Title: Clk3 (Dual specificity protein kinase CLK3), Rattus norvegicus [Q63117]

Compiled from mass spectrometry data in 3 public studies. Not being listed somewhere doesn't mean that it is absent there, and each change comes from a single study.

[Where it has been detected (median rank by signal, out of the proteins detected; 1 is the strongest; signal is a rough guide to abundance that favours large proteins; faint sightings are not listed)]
* heart primordium — no. 2700 of 7200 (1 study)
* liver — no. 2500 of 4100 (1 study)
* primitive heart tube — no. 4200 of 7100 (1 study)
* INS-1E cells — no. 5200 of 10000 (1 study)

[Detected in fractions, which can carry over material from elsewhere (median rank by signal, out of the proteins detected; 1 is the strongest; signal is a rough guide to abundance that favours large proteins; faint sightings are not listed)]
* INS-1E cells, nucleus — no. 1300 of 9300 (1 study)

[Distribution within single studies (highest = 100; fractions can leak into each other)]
* fractions of INS-1E cells: nucleus 100, whole 8, membranes 4

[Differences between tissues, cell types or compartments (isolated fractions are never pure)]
* membrane fraction vs total lysate — Rattus norvegicus INS-1E cells — 2.2x lower (n=3)
* nucleus vs total lysate — Rattus norvegicus INS-1E cells — 12x higher (n=3)